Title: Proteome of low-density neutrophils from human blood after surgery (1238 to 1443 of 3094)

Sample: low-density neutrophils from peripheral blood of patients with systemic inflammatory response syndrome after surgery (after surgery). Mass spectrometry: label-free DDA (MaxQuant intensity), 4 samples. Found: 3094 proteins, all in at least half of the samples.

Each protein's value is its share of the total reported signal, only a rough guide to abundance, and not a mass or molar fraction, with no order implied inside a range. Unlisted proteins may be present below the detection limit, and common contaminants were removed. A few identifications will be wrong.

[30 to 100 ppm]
symbol	accession	protein name
ABCF1	Q8NE71	ATP-binding cassette sub-family F member 1
ACADS	P16219	Short-chain specific acyl-CoA dehydrogenase, mitochondrial
ACAT2	Q9BWD1	Acetyl-CoA acetyltransferase, cytosolic
ACIN1	Q9UKV3	Apoptotic chromatin condensation inducer in the nucleus
ACP3	P15309	Prostatic acid phosphatase
ACSS1	Q9NUB1	Acetyl-coenzyme A synthetase 2-like, mitochondrial
ADISSP	Q9GZN8	Adipose-secreted signaling protein
ADRM1	Q16186	Proteasomal ubiquitin receptor ADRM1
AHSA1	O95433	Activator of 90 kDa heat shock protein ATPase homolog 1
ALDH3A2	P51648	Aldehyde dehydrogenase family 3 member A2
ALDH4A1	P30038	Delta-1-pyrroline-5-carboxylate dehydrogenase, mitochondrial
ALDH6A1	Q02252	Methylmalonate-semialdehyde/malonate-semialdehyde dehydrogenase [acylating], mitochondrial
ANKRD13A	Q8IZ07	Ankyrin repeat domain-containing protein 13A
ANPEP	P15144	Aminopeptidase N
AP3D1	O14617	AP-3 complex subunit delta-1
ASL	P04424	Argininosuccinate lyase
ATP2A2	P16615	Sarcoplasmic/endoplasmic reticulum calcium ATPase 2
ATP5MF	P56134	ATP synthase F(0) complex subunit f, mitochondrial
ATP6V0D1	P61421	V-type proton ATPase subunit d 1
ATP6V1C1	P21283	V-type proton ATPase subunit C 1
ATP6V1H	Q9UI12	V-type proton ATPase subunit H
BAX	Q07812	Apoptosis regulator BAX
BLMH	Q13867	Bleomycin hydrolase
BTK	Q06187	Tyrosine-protein kinase BTK
C5AR1	P21730	C5a anaphylatoxin chemotactic receptor 1
CCAR2	Q8N163	Cell cycle and apoptosis regulator protein 2
CD44	P16070	CD44 antigen
CD93	Q9NPY3	Complement component C1q receptor
CHTOP	Q9Y3Y2	Chromatin target of PRMT1 protein
CIRBP	Q14011	Cold-inducible RNA-binding protein
CKAP5	Q14008	Cytoskeleton-associated protein 5
CLTB	P09497	Clathrin light chain B
COLGALT1	Q8NBJ5	Procollagen galactosyltransferase 1
COX5B	P10606	Cytochrome c oxidase subunit 5B, mitochondrial
CPT2	P23786	Carnitine O-palmitoyltransferase 2, mitochondrial
CSNK2B	P67870	Casein kinase II subunit beta
CSRP1	P21291	Cysteine and glycine-rich protein 1
CTBS	Q01459	Di-N-acetylchitobiase
CTSB	P07858	Cathepsin B
CYC1	P08574	Cytochrome c1, heme protein, mitochondrial
DDX46	Q7L014	Probable ATP-dependent RNA helicase DDX46
DIAPH2	O60879	Protein diaphanous homolog 2
DKC1	O60832	H/ACA ribonucleoprotein complex subunit DKC1
DLST	P36957	Dihydrolipoyllysine-residue succinyltransferase component of 2-oxoglutarate dehydrogenase complex, mitochondrial
DNAJC7	Q99615	DnaJ homolog subfamily C member 7
DOCK5	Q9H7D0	Dedicator of cytokinesis protein 5
DOK3	Q7L591	Docking protein 3
DTYMK	P23919	Thymidylate kinase
DYNC1I2	Q13409	Cytoplasmic dynein 1 intermediate chain 2
EED	O75530	Polycomb protein EED
EIF3G	O75821	Eukaryotic translation initiation factor 3 subunit G
EIF3H	O15372	Eukaryotic translation initiation factor 3 subunit H
EIF4E	P06730	Eukaryotic translation initiation factor 4E
ELMO2	Q96JJ3	Engulfment and cell motility protein 2
EML2	O95834	Echinoderm microtubule-associated protein-like 2
ENO2	P09104	Gamma-enolase
EPS15L1	Q9UBC2	Epidermal growth factor receptor substrate 15-like 1
FAH	P16930	Fumarylacetoacetase
FBP1	P09467	Fructose-1,6-bisphosphatase 1
FKBP4	Q02790	Peptidyl-prolyl cis-trans isomerase FKBP4
FNTA	P49354	Protein farnesyltransferase/geranylgeranyltransferase type-1 subunit alpha
FYB1	O15117	FYN-binding protein 1
GAK	O14976	Cyclin-G-associated kinase
GALE	Q14376	UDP-glucose 4-epimerase
GALNT1	Q10472	Polypeptide N-acetylgalactosaminyltransferase 1
GGCT	O75223	Gamma-glutamylcyclotransferase
GJA8	P48165	Gap junction alpha-8 protein
GLB1	P16278	Beta-galactosidase
GLG1	Q92896	Golgi apparatus protein 1
GLYR1	Q49A26	Cytokine-like nuclear factor N-PAC
GNA13	Q14344	Guanine nucleotide-binding protein subunit alpha-13
GNB4	Q9HAV0	Guanine nucleotide-binding protein subunit beta-4
GPX4	P36969	Phospholipid hydroperoxide glutathione peroxidase GPX4
GRIPAP1	Q4V328	GRIP1-associated protein 1
GSS	P48637	Glutathione synthetase
GTPBP1	O00178	GTP-binding protein 1
HAT1	O14929	Histone acetyltransferase type B catalytic subunit
HK2	P52789	Hexokinase-2
HUWE1	Q7Z6Z7	E3 ubiquitin-protein ligase HUWE1
IKZF1	Q13422	DNA-binding protein Ikaros
KBTBD11	O94819	Kelch repeat and BTB domain-containing protein 11
KIF1B	O60333	Kinesin-like protein KIF1B
KPNA6/KPNA5	O60684	Importin subunit alpha-7
LANCL1	O43813	Glutathione S-transferase LANCL1
LRCH4	O75427	Leucine-rich repeat and calponin homology domain-containing protein 4
LRG1	P02750	Leucine-rich alpha-2-glycoprotein
LSM7	Q9UK45	U6 snRNA-associated Sm-like protein LSm7
M0QYT0	M0QYT0	RRM domain-containing protein
MAGOH/MAGOHB	P61326	Protein mago nashi homolog
MAP2K3	P46734	Dual specificity mitogen-activated protein kinase kinase 3
MEMO1	Q9Y316	Protein MEMO1
MFSD10	Q14728	Major facilitator superfamily domain-containing protein 10
MGST1	P10620	Microsomal glutathione S-transferase 1
MOB1A/MOB1B	Q9H8S9	MOB kinase activator 1A
MTDH	Q86UE4	Protein LYRIC
MYCBP	Q99417	c-Myc-binding protein
MYL1/MYL3	P05976	Myosin light chain 1/3, skeletal muscle isoform
NAA15	Q9BXJ9	N-alpha-acetyltransferase 15, NatA auxiliary subunit
NCBP1	Q09161	Nuclear cap-binding protein subunit 1
NDUFS3	O75489	NADH dehydrogenase [ubiquinone] iron-sulfur protein 3, mitochondrial
NEK9	Q8TD19	Serine/threonine-protein kinase Nek9
NFKB1	P19838	Nuclear factor NF-kappa-B p105 subunit
NME1	P15531	Nucleoside diphosphate kinase A
NOMO2/NOMO3/NOMO1	Q5JPE7	BOS complex subunit NOMO2
NRBP1	Q9UHY1	Nuclear receptor-binding protein
NUDT5	Q9UKK9	ADP-sugar pyrophosphatase
NUP210	Q8TEM1	Nuclear pore membrane glycoprotein 210
NUP62	P37198	Nuclear pore glycoprotein p62
OSBP	P22059	Oxysterol-binding protein 1
PAK1	Q13153	Serine/threonine-protein kinase PAK 1
PAXX	Q9BUH6	Protein PAXX
PBDC1	Q9BVG4	Protein PBDC1
PDCD6	O75340	Programmed cell death protein 6
PEPD	P12955	Xaa-Pro dipeptidase
PFDN5	Q99471	Prefoldin subunit 5
PGRMC2	O15173	Membrane-associated progesterone receptor component 2
PIK3CD	O00329	Phosphatidylinositol 4,5-bisphosphate 3-kinase catalytic subunit delta isoform
PIK3R1	P27986	Phosphatidylinositol 3-kinase regulatory subunit alpha
PIN1	Q13526	Peptidyl-prolyl cis-trans isomerase NIMA-interacting 1
PIP4P2	Q8N4L2	Type 2 phosphatidylinositol 4,5-bisphosphate 4-phosphatase
PITPNB	P48739	Phosphatidylinositol transfer protein beta isoform
PLCB2	Q00722	1-phosphatidylinositol 4,5-bisphosphate phosphodiesterase beta-2
PNN	Q9H307	Pinin
PPIH	O43447	Peptidyl-prolyl cis-trans isomerase H
PPIL1	Q9Y3C6	Peptidyl-prolyl cis-trans isomerase-like 1
PPM1B	O75688	Protein phosphatase 1B
PPM1F	P49593	Protein phosphatase 1F
PREP	P48147	Prolyl endopeptidase
PRPF40A	O75400	Pre-mRNA-processing factor 40 homolog A
PRPF6	O94906	Pre-mRNA-processing factor 6
PSMB10	P40306	Proteasome subunit beta type-10
PSMB7	Q99436	Proteasome subunit beta type-7
PSME3	P61289	Proteasome activator complex subunit 3
PTMA	P06454	Prothymosin alpha
PTPN7	P35236	Tyrosine-protein phosphatase non-receptor type 7
QDPR	P09417	Dihydropteridine reductase
RAB1A	P62820	Ras-related protein Rab-1A
RAB4B	P61018	Ras-related protein Rab-4B
RAD21	O60216	Double-strand-break repair protein rad21 homolog
RAE1	P78406	mRNA export factor RAE1
RASGRP2	Q7LDG7	RAS guanyl-releasing protein 2
RASSF2	P50749	Ras association domain-containing protein 2
RBM12	Q9NTZ6	RNA-binding protein 12
RBM3	P98179	RNA-binding protein 3
RBM8A	Q9Y5S9	RNA-binding protein 8A
RCC1	P18754	Regulator of chromosome condensation
RECQL	P46063	ATP-dependent DNA helicase Q1
RFLNB	Q8N5W9	Refilin-B
RNPS1	Q15287	RNA-binding protein with serine-rich domain 1
RO60	P10155	RNA-binding protein RO60
RPE/RPEL1	Q96AT9	Ribulose-phosphate 3-epimerase
RPL37A/RPL37AP8	P61513	Large ribosomal subunit protein eL43
RPRD1B	Q9NQG5	Regulation of nuclear pre-mRNA domain-containing protein 1B
RPS23	P62266	Small ribosomal subunit protein uS12
RPS27/RPS27L	P42677	Small ribosomal subunit protein eS27
RTTN	Q86VV8	Rotatin
SARNP	P82979	SAP domain-containing ribonucleoprotein
SDF2L1	Q9HCN8	Stromal cell-derived factor 2-like protein 1
SDHB	P21912	Succinate dehydrogenase [ubiquinone] iron-sulfur subunit, mitochondrial
SERPINB8	P50452	Serpin B8
SF3B6	Q9Y3B4	Splicing factor 3B subunit 6
SFXN1	Q9H9B4	Sideroflexin-1
SLC25A11	Q02978	Mitochondrial 2-oxoglutarate/malate carrier protein
SLC25A6/SLC25A4	P12236	ADP/ATP translocase 3
SMARCA2/SMARCA4	P51531	SWI/SNF-related matrix-associated actin-dependent regulator of chromatin subfamily A member 2
SMARCE1	Q969G3	SWI/SNF-related matrix-associated actin-dependent regulator of chromatin subfamily E member 1
SMU1	Q2TAY7	WD40 repeat-containing protein SMU1
SNRPA1	P09661	U2 small nuclear ribonucleoprotein A'
SNX27	Q96L92	Sorting nexin-27
SPI1	P17947	Transcription factor PU.1
SRM	P19623	Spermidine synthase
SRSF10/SRSF12	O75494	Serine/arginine-rich splicing factor 10
SRSF5	Q13243	Serine/arginine-rich splicing factor 5
SSBP1	Q04837	Single-stranded DNA-binding protein, mitochondrial
STAT5B	P51692	Signal transducer and activator of transcription 5B
STING1	Q86WV6	Stimulator of interferon genes protein
STK38	Q15208	Serine/threonine-protein kinase 38
SUCLG1	P53597	Succinate--CoA ligase [ADP/GDP-forming] subunit alpha, mitochondrial
SUMO1	P63165	Small ubiquitin-related modifier 1
SVIL	O95425	Supervillin
TBCB	Q99426	Tubulin-folding cofactor B
TBL1XR1/TBL1X	Q9BZK7	F-box-like/WD repeat-containing protein TBL1XR1
TCEA1	P23193	Transcription elongation factor A protein 1
TFAM	Q00059	Transcription factor A, mitochondrial
THYN1	Q9P016	Thymocyte nuclear protein 1
TICAM2/TMED7	Q86XR7	TIR domain-containing adapter molecule 2
TM9SF2	Q99805	Transmembrane 9 superfamily member 2
TMED5	Q9Y3A6	Transmembrane emp24 domain-containing protein 5
TMED9	Q9BVK6	Transmembrane emp24 domain-containing protein 9
TMEM30A	Q9NV96	Cell cycle control protein 50A
TMT1A	Q9H8H3	Thiol S-methyltransferase TMT1A
TNPO3	Q9Y5L0	Transportin-3
TOLLIP	Q9H0E2	Toll-interacting protein
TOM1	O60784	Target of Myb1 membrane trafficking protein
TTLL12	Q14166	Tubulin--tyrosine ligase-like protein 12
TUBA1A/TUBA3E	Q71U36	Tubulin alpha-1A chain
UBA7	P41226	Ubiquitin-like modifier-activating enzyme 7
UBE2K	P61086	Ubiquitin-conjugating enzyme E2 K
UBE2V1	Q13404	Ubiquitin-conjugating enzyme E2 variant 1
UBLCP1	Q8WVY7	Ubiquitin-like domain-containing CTD phosphatase 1
UQCRB	P14927	Cytochrome b-c1 complex subunit 7
USP9X	Q93008	Ubiquitin carboxyl-terminal hydrolase 9X
VKORC1	Q9BQB6	Vitamin K epoxide reductase complex subunit 1
VPS11	Q9H270	Vacuolar protein sorting-associated protein 11 homolog
XPOT	O43592	Exportin-T
ZC3HAV1	Q7Z2W4	Zinc finger CCCH-type antiviral protein 1